SCG2 Secretogranin II, Gallus gallus [A0A1D5NUV0]

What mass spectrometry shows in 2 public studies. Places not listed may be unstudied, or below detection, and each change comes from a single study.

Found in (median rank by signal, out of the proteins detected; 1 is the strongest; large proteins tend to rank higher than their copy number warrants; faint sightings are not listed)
  brain | rank 1300 of 6300 (1 study)

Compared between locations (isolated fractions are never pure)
  Gallus gallus embryo cells | migrasomes (collagen) vs cell body | 2.9-fold lower (n=3)
  Gallus gallus embryo cells | migrasomes (trypsin) vs cell body | 3.6-fold lower (n=2)